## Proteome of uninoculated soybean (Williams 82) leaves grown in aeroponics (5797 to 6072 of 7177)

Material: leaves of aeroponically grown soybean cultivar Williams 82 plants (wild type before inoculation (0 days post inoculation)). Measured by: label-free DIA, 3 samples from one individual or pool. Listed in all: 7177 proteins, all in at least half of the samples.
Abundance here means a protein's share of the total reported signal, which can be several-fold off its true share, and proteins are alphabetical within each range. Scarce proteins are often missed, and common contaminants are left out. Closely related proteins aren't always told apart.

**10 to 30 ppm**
{"id": "A0A0R0EGX0", "name": "Histone deacetylase interacting domain-containing protein"}
{"id": "A0A0R0EVG7", "name": "RRM domain-containing protein"}
{"id": "A0A0R0EW45", "name": "Uncharacterized protein"}
{"id": "A0A0R0EXM7", "name": "DEK-C domain-containing protein"}
{"id": "A0A0R0GMN5", "name": "Uncharacterized protein"}
{"id": "A0A0R0GZF7", "name": "UMP-CMP kinase"}
{"id": "A0A0R0H1N2", "name": "Subtilisin-like protease"}
{"id": "A0A0R0H3C2", "name": "NEDD8-activating enzyme E1 regulatory subunit"}
{"id": "A0A0R0HA53", "name": "Protein kinase domain-containing protein"}
{"id": "A0A0R0HEV4", "name": "FAS1 domain-containing protein"}
{"id": "A0A0R0HGV8", "name": "Alpha-L-arabinofuranosidase B arabinose-binding domain-containing protein"}
{"id": "A0A0R0HPQ9", "name": "Nuclear pore complex protein NUP160 domain-containing protein"}
{"id": "A0A0R0HT26", "name": "Pectin acetylesterase"}
{"id": "A0A0R0HTF1", "name": "RNA-polymerase II-associated protein 3-like C-terminal domain-containing protein"}
{"id": "A0A0R0IAM0", "name": "Serine/threonine-protein phosphatase"}
{"id": "A0A0R0IHC2", "name": "Prostaglandin E synthase 2"}
{"id": "A0A0R0IVD3", "name": "Protein kinase domain-containing protein"}
{"id": "A0A0R0J304", "name": "RCC1-like domain-containing protein"}
{"id": "A0A0R0JD35", "name": "Uncharacterized protein"}
{"id": "A0A0R0JI21", "name": "SAP30-binding protein"}
{"id": "A0A0R0K6F4", "name": "Uncharacterized protein"}
{"id": "A0A0R0KAP7", "name": "Translation factor GUF1 homolog, chloroplastic"}
{"id": "A0A0R0KFS1", "name": "RING-type domain-containing protein"}
{"id": "A0A0R0KM95", "name": "RRM domain-containing protein"}
{"id": "A0A0R0KWZ4", "name": "Protein kinase and PP2C-like domain-containing protein"}
{"id": "A0A0R0L3Z3", "name": "Protein kinase domain-containing protein"}
{"id": "A0A0R0L5P5", "name": "1-acylglycerol-3-phosphate O-acyltransferase"}
{"id": "A0A0R0LGN3", "name": "START domain-containing protein"}
{"id": "A0A0R4J2Q8", "name": "Serine hydroxymethyltransferase"}
{"id": "A0A368UHC1", "name": "Coatomer WD associated region domain-containing protein"}
{"id": "A1YUN0", "name": "Hypoxanthine phosphoribosyltransferase"}
{"id": "ALDH3J2", "name": "Aldehyde dehydrogenase"}
{"id": "C6TI64", "name": "Small ribosomal subunit protein eS1"}
{"id": "C6TM36", "name": "Large ribosomal RNA subunit accumulation protein YceD"}
{"id": "C6ZS11", "name": "Leucine-rich repeat resistance protein-like protein"}
{"id": "CYP18", "name": "RING-type E3 ubiquitin transferase"}
{"id": "CYSTATIN", "name": "Cysteine proteinase inhibitor"}
{"id": "F6'H1", "name": "feruloyl-CoA 6-hydroxylase"}
{"id": "GLYMA_01G046200", "name": "Haloacid dehalogenase-like hydrolase domain-containing protein 3"}
{"id": "GLYMA_01G052800", "name": "t-SNARE coiled-coil homology domain-containing protein"}
{"id": "GLYMA_02G257200", "name": "Phosphoinositide phospholipase C"}
{"id": "GLYMA_02G310900", "name": "SSD domain-containing protein"}
{"id": "GLYMA_03G151500", "name": "Glutathione peroxidase"}
{"id": "GLYMA_03G259400", "name": "Cyanobacterial aminoacyl-tRNA synthetase CAAD domain-containing protein"}
{"id": "GLYMA_04G000400", "name": "Alpha-1,3-mannosyl-glycoprotein 2-beta-N-acetylglucosaminyltransferase"}
{"id": "GLYMA_04G040000", "name": "Acetyltransferase"}
{"id": "GLYMA_04G134800", "name": "Mind bomb SH3 repeat domain-containing protein"}
{"id": "GLYMA_04G196200", "name": "Histone H2A/H2B/H3 domain-containing protein"}
{"id": "GLYMA_05G059400", "name": "Uncharacterized protein"}
{"id": "GLYMA_05G214000", "name": "6-phosphogluconate dehydrogenase, decarboxylating"}
{"id": "GLYMA_06G040400", "name": "BZIP domain-containing protein"}
{"id": "GLYMA_06G182600", "name": "Peroxisomal membrane protein PEX14"}
{"id": "GLYMA_07G039000", "name": "Cupin type-1 domain-containing protein"}
{"id": "GLYMA_07G205900", "name": "HotDog ACOT-type domain-containing protein"}
{"id": "GLYMA_08G015600", "name": "Cytochrome P450"}
{"id": "GLYMA_08G024100", "name": "Uncharacterized protein"}
{"id": "GLYMA_08G070800", "name": "ABC transporter domain-containing protein"}
{"id": "GLYMA_09G082900", "name": "Glycosyltransferase"}
{"id": "GLYMA_09G173500", "name": "Prohibitin"}
{"id": "GLYMA_10G193500", "name": "Superoxide dismutase"}
{"id": "GLYMA_10G289800", "name": "Elongator complex protein 1"}
{"id": "GLYMA_11G011400", "name": "Translin-associated protein X"}
{"id": "GLYMA_11G015900", "name": "THUMP domain-containing protein"}
{"id": "GLYMA_11G075600", "name": "BLOC-1-related complex subunit 5"}
{"id": "GLYMA_11G103000", "name": "Anamorsin homolog"}
{"id": "GLYMA_11G112900", "name": "Uncharacterized protein"}
{"id": "GLYMA_11G160100", "name": "Trafficking protein particle complex subunit"}
{"id": "GLYMA_13G194000", "name": "Ribosome-recycling factor, chloroplastic"}
{"id": "GLYMA_14G030000", "name": "Peptidase A1 domain-containing protein"}
{"id": "GLYMA_14G031900", "name": "Reticulon-like protein"}
{"id": "GLYMA_14G075800", "name": "GYF domain-containing protein"}
{"id": "GLYMA_14G217200", "name": "BZIP domain-containing protein"}
{"id": "GLYMA_15G058400", "name": "K Homology domain-containing protein"}
{"id": "GLYMA_18G055300", "name": "Peroxidase"}
{"id": "GLYMA_19G017300", "name": "Leucine-rich repeat-containing N-terminal plant-type domain-containing protein"}
{"id": "GLYMA_19G032000", "name": "Protein SPIRAL1-like 1"}
{"id": "GLYMA_19G207500", "name": "OTU domain-containing protein"}
{"id": "GLYMA_19G245700", "name": "Serine/threonine-protein kinase BSK1-like TPR repeats domain-containing protein"}
{"id": "GLYMA_20G120600", "name": "Cytidyltransferase-like domain-containing protein"}
{"id": "GLYMA_20G229000", "name": "Cysteine synthase"}
{"id": "HDT6", "name": "C2H2-type domain-containing protein"}
{"id": "I1J8U6", "name": "AAA+ ATPase domain-containing protein"}
{"id": "I1JDF1", "name": "General transcription and DNA repair factor IIH helicase subunit XPD"}
{"id": "I1JIG9", "name": "Metallo-beta-lactamase domain-containing protein"}
{"id": "I1JJ00", "name": "Amine oxidase domain-containing protein"}
{"id": "I1JJV2", "name": "choline-phosphate cytidylyltransferase"}
{"id": "I1JR29", "name": "non-specific serine/threonine protein kinase"}
{"id": "I1JYM6", "name": "Molybdate-anion transporter"}
{"id": "I1JZD9", "name": "GST N-terminal domain-containing protein"}
{"id": "I1K1I0", "name": "mitogen-activated protein kinase kinase"}
{"id": "I1K3W7", "name": "O-fucosyltransferase family protein"}
{"id": "I1KG22", "name": "H(+)-exporting diphosphatase"}
{"id": "I1KGR3", "name": "Shikimate O-hydroxycinnamoyltransferase"}
{"id": "I1KGY4", "name": "2-methoxy-6-polyprenyl-1,4-benzoquinol methylase, mitochondrial"}
{"id": "I1KKN4", "name": "Uncharacterized protein"}
{"id": "I1KN28", "name": "Uncharacterized protein"}
{"id": "I1LLR3", "name": "ALOG domain-containing protein"}
{"id": "I1LUB6", "name": "Uncharacterized protein"}
{"id": "I1LZ06", "name": "non-specific serine/threonine protein kinase"}
{"id": "I1M108", "name": "SPARK domain-containing protein"}
{"id": "I1MAR8", "name": "CRAL-TRIO domain-containing protein"}
{"id": "I1MLN7", "name": "Nop domain-containing protein"}
{"id": "I1MNZ0", "name": "Uncharacterized protein"}
{"id": "I1MX06", "name": "Peptidyl-prolyl cis-trans isomerase cyclophilin-type family protein"}
{"id": "INR1", "name": "Inducible nitrate reductase [NADH] 1"}
{"id": "K7L0U0", "name": "RanBP2-type domain-containing protein"}
{"id": "K7LPG7", "name": "Bromo domain-containing protein"}
{"id": "K7LSN5", "name": "Uncharacterized protein"}
{"id": "LOC100305648", "name": "Signal peptidase complex subunit 2"}
{"id": "LOC100305833", "name": "Protein yippee-like"}
{"id": "LOC100499649", "name": "Calcineurin-like phosphoesterase"}
{"id": "LOC100500027", "name": "Signal recognition particle 19 kDa protein"}
{"id": "LOC100500562", "name": "Trm112p-like protein"}
{"id": "LOC100527271", "name": "Transcription factor Pcc1"}
{"id": "LOC100527505", "name": "10 kDa chaperonin"}
{"id": "LOC100775240", "name": "ethanolamine-phosphate cytidylyltransferase"}
{"id": "LOC100775558", "name": "Uncharacterized protein"}
{"id": "LOC100775670", "name": "CS domain-containing protein"}
{"id": "LOC100775993", "name": "ATP-dependent DNA helicase CHR12"}
{"id": "LOC100776140", "name": "ENTH domain-containing protein"}
{"id": "LOC100776335", "name": "Serine aminopeptidase S33 domain-containing protein"}
{"id": "LOC100776992", "name": "Nuclear pore complex protein NUP58"}
{"id": "LOC100777154", "name": "ADP,ATP carrier protein"}
{"id": "LOC100777586", "name": "Methyltransferase PMT26"}
{"id": "LOC100777868", "name": "Uncharacterized protein"}
{"id": "LOC100778145", "name": "glycerophosphodiester phosphodiesterase"}
{"id": "LOC100778809", "name": "S-adenosylmethionine synthase"}
{"id": "LOC100779169", "name": "Subtilisin-like protease"}
{"id": "LOC100779385", "name": "EF-hand domain-containing protein"}
{"id": "LOC100779619", "name": "Aspartic proteinase"}
{"id": "LOC100780025", "name": "START domain-containing protein"}
{"id": "LOC100780329", "name": "RRM domain-containing protein"}
{"id": "LOC100780482", "name": "Divinyl chlorophyllide a 8-vinyl-reductase, chloroplastic"}
{"id": "LOC100780671", "name": "ADP/ATP translocase"}
{"id": "LOC100780806", "name": "Uncharacterized protein"}
{"id": "LOC100781742", "name": "Membrane-associated 30 kDa protein, chloroplastic"}
{"id": "LOC100781819", "name": "CBS domain-containing protein"}
{"id": "LOC100782566", "name": "Protein EXORDIUM-like 5"}
{"id": "LOC100782747", "name": "pyruvate decarboxylase"}
{"id": "LOC100783113", "name": "C3H1-type domain-containing protein"}
{"id": "LOC100783681", "name": "Cell morphogenesis protein N-terminal domain-containing protein"}
{"id": "LOC100783753", "name": "Saccharopine dehydrogenase NADP binding domain-containing protein"}
{"id": "LOC100783952", "name": "Ig-like domain-containing protein"}
{"id": "LOC100784313", "name": "Sugar phosphate transporter domain-containing protein"}
{"id": "LOC100784692", "name": "COP1-interacting protein 7"}
{"id": "LOC100785669", "name": "Ferrochelatase"}
{"id": "LOC100785874", "name": "Serine/threonine protein phosphatase 2A regulatory subunit"}
{"id": "LOC100786017", "name": "Fe2OG dioxygenase domain-containing protein"}
{"id": "LOC100786054", "name": "RING-type E3 ubiquitin transferase"}
{"id": "LOC100786204", "name": "Methyltransferase type 11 domain-containing protein"}
{"id": "LOC100787103", "name": "cytidine deaminase"}
{"id": "LOC100787141", "name": "t-SNARE coiled-coil homology domain-containing protein"}
{"id": "LOC100788161", "name": "HECT-type E3 ubiquitin transferase"}
{"id": "LOC100789217", "name": "Signal recognition particle 54 kDa protein"}
{"id": "LOC100789382", "name": "Uncharacterized protein"}
{"id": "LOC100789477", "name": "MHD domain-containing protein"}
{"id": "LOC100789487", "name": "Protein DETOXIFICATION"}
{"id": "LOC100789771", "name": "3-dehydrosphinganine reductase"}
{"id": "LOC100789861", "name": "DUF4057 domain-containing protein"}
{"id": "LOC100790220", "name": "Glucose-1-phosphate adenylyltransferase"}
{"id": "LOC100790410", "name": "Peroxisomal membrane protein 11B"}
{"id": "LOC100790455", "name": "ARC6 IMS domain-containing protein"}
{"id": "LOC100790721", "name": "non-specific serine/threonine protein kinase"}
{"id": "LOC100790826", "name": "Tr-type G domain-containing protein"}
{"id": "LOC100791651", "name": "ENT domain-containing protein"}
{"id": "LOC100792042", "name": "3'-5' exonuclease domain-containing protein"}
{"id": "LOC100792222", "name": "Uncharacterized protein"}
{"id": "LOC100792401", "name": "Beta-glucosidase-like SFR2, chloroplastic"}
{"id": "LOC100792523", "name": "NAD(P)-binding domain-containing protein"}
{"id": "LOC100792913", "name": "Mediator complex subunit 15 KIX domain-containing protein"}
{"id": "LOC100793812", "name": "Pre-mRNA-splicing factor 38"}
{"id": "LOC100793956", "name": "Serine aminopeptidase S33 domain-containing protein"}
{"id": "LOC100794168", "name": "FHA domain-containing protein"}
{"id": "LOC100795006", "name": "Receptor-like serine/threonine-protein kinase"}
{"id": "LOC100795098", "name": "Cullin family profile domain-containing protein"}
{"id": "LOC100795530", "name": "Bromo domain-containing protein"}
{"id": "LOC100796276", "name": "FAD-binding PCMH-type domain-containing protein"}
{"id": "LOC100796475", "name": "Glutamate decarboxylase"}
{"id": "LOC100796499", "name": "C2 domain-containing protein"}
{"id": "LOC100796656", "name": "ENTH domain-containing protein"}
{"id": "LOC100797320", "name": "alpha,alpha-trehalose-phosphate synthase (UDP-forming)"}
{"id": "LOC100797431", "name": "TOG domain-containing protein"}
{"id": "LOC100797487", "name": "J domain-containing protein"}
{"id": "LOC100798134", "name": "Glucose-6-phosphate isomerase"}
{"id": "LOC100798676", "name": "NADPH--cytochrome P450 reductase"}
{"id": "LOC100798789", "name": "Mediator complex subunit 23"}
{"id": "LOC100798822", "name": "RCK N-terminal domain-containing protein"}
{"id": "LOC100799347", "name": "Helicase ATP-binding domain-containing protein"}
{"id": "LOC100799725", "name": "Uncharacterized protein"}
{"id": "LOC100799758", "name": "Tryptophan synthase beta chain-like PALP domain-containing protein"}
{"id": "LOC100800195", "name": "AAA+ ATPase domain-containing protein"}
{"id": "LOC100800299", "name": "Desiccation-related protein PCC13-62"}
{"id": "LOC100800388", "name": "Methyltransferase"}
{"id": "LOC100800401", "name": "Heat shock factor binding protein"}
{"id": "LOC100800590", "name": "Uncharacterized protein"}
{"id": "LOC100800702", "name": "RimM N-terminal domain-containing protein"}
{"id": "LOC100800901", "name": "IST1-like protein"}
{"id": "LOC100801190", "name": "Ethylene-insensitive protein 2"}
{"id": "LOC100801250", "name": "Glutamate dehydrogenase"}
{"id": "LOC100801580", "name": "Uncharacterized protein"}
{"id": "LOC100801960", "name": "DM2 domain-containing protein"}
{"id": "LOC100802026", "name": "Protein GPR107"}
{"id": "LOC100802329", "name": "CID domain-containing protein"}
{"id": "LOC100802630", "name": "HECT-type E3 ubiquitin transferase"}
{"id": "LOC100802881", "name": "Pectinesterase"}
{"id": "LOC100803243", "name": "Ribonuclease II/R domain-containing protein"}
{"id": "LOC100803925", "name": "phosphopyruvate hydratase"}
{"id": "LOC100804305", "name": "Actin-related protein 5"}
{"id": "LOC100804509", "name": "Uncharacterized protein"}
{"id": "LOC100804544", "name": "CRAL-TRIO domain-containing protein"}
{"id": "LOC100804647", "name": "Acetyl-CoA C-acetyltransferase"}
{"id": "LOC100804902", "name": "Uncharacterized protein"}
{"id": "LOC100804971", "name": "Senescence domain-containing protein"}
{"id": "LOC100805294", "name": "phospholipase D"}
{"id": "LOC100805313", "name": "mRNA decay factor PAT1 domain-containing protein"}
{"id": "LOC100805441", "name": "SH3 domain-containing protein"}
{"id": "LOC100805491", "name": "Cullin family profile domain-containing protein"}
{"id": "LOC100805556", "name": "Citrate synthase"}
{"id": "LOC100805637", "name": "PsbP C-terminal domain-containing protein"}
{"id": "LOC100805734", "name": "RING-type domain-containing protein"}
{"id": "LOC100805756", "name": "Uncharacterized protein"}
{"id": "LOC100805876", "name": "C2 domain-containing protein"}
{"id": "LOC100806038", "name": "GBF-interacting protein 1 N-terminal domain-containing protein"}
{"id": "LOC100806288", "name": "Importin subunit alpha"}
{"id": "LOC100806524", "name": "2-carboxy-D-arabinitol-1-phosphatase"}
{"id": "LOC100806776", "name": "Uncharacterized protein"}
{"id": "LOC100807437", "name": "CCHC-type domain-containing protein"}
{"id": "LOC100807464", "name": "AAA+ ATPase domain-containing protein"}
{"id": "LOC100807708", "name": "ER membrane protein complex subunit 1"}
{"id": "LOC100807738", "name": "XS domain-containing protein"}
{"id": "LOC100808134", "name": "O-methyltransferase domain-containing protein"}
{"id": "LOC100808621", "name": "Transmembrane protein 184C"}
{"id": "LOC100809103", "name": "Gnk2-homologous domain-containing protein"}
{"id": "LOC100809310", "name": "Tocopherol cyclase"}
{"id": "LOC100809537", "name": "Nudix hydrolase domain-containing protein"}
{"id": "LOC100809716", "name": "Exocyst subunit Exo70 family protein"}
{"id": "LOC100809967", "name": "Rad21/Rec8-like protein N-terminal domain-containing protein"}
{"id": "LOC100809988", "name": "Peptidase A1 domain-containing protein"}
{"id": "LOC100810735", "name": "Vacuolar protein sorting-associated protein 52 A"}
{"id": "LOC100810833", "name": "Zinc finger C2HC5-type domain-containing protein"}
{"id": "LOC100810872", "name": "Leucine-rich repeat-containing N-terminal plant-type domain-containing protein"}
{"id": "LOC100811383", "name": "DUF3700 domain-containing protein"}
{"id": "LOC100811384", "name": "Methyltransferase"}
{"id": "LOC100811808", "name": "TOG domain-containing protein"}
{"id": "LOC100812173", "name": "Histone-lysine N-methyltransferase, H3 lysine-9 specific SUVH1"}
{"id": "LOC100812418", "name": "Methyltransferase"}
{"id": "LOC100813487", "name": "Uncharacterized protein"}
{"id": "LOC100813844", "name": "RING-type domain-containing protein"}
{"id": "LOC100814410", "name": "Lipoxygenase"}
{"id": "LOC100814640", "name": "Eukaryotic translation initiation factor 5B"}
{"id": "LOC100814949", "name": "Trafficking protein particle complex subunit 11 domain-containing protein"}
{"id": "LOC100815161", "name": "Alpha/beta hydrolase fold-3 domain-containing protein"}
{"id": "LOC100815354", "name": "Uncharacterized protein"}
{"id": "LOC100815584", "name": "5'-nucleotidase"}
{"id": "LOC100815820", "name": "Era-type G domain-containing protein"}
{"id": "LOC100816130", "name": "CRAL-TRIO domain-containing protein"}
{"id": "LOC100816518", "name": "Protein SSUH2 homolog"}
{"id": "LOC100817075", "name": "AP-1 complex subunit gamma"}
{"id": "LOC100818013", "name": "Palmitoyl-protein thioesterase 1"}
{"id": "LOC100819005", "name": "AAA+ ATPase domain-containing protein"}
{"id": "LOC100819383", "name": "Uncharacterized protein"}
{"id": "LOC100819547", "name": "Protein kinase domain-containing protein"}
{"id": "LOC100819690", "name": "CHCH domain-containing protein"}
{"id": "LOC100820087", "name": "Uncharacterized protein"}
{"id": "LOC102663482", "name": "Short-chain dehydrogenase/reductase"}
{"id": "LOC102667962", "name": "Elongation factor Tu"}
{"id": "LOC547737", "name": "Cyclin-dependent kinases regulatory subunit"}
{"id": "LOC548054", "name": "Terpene cyclase/mutase family member"}
{"id": "rps1", "name": "Ribosomal protein S1"}
{"id": "SRC2", "name": "Protein SRC2"}
{"id": "ycf2-A", "name": "Protein Ycf2"}

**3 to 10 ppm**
{"gene": "GLYMA_03G047000", "description": "Disease resistance RPP13-like protein 1"}
{"gene": "LOC100796369", "description": "Macrophage migration inhibitory factor homolog"}
{"gene": "LOC100800894", "description": "BSD domain-containing protein"}
{"gene": "LOC100816837", "description": "Btz domain-containing protein"}
{"gene": "LOC100817459", "description": "FRIGIDA-like protein"}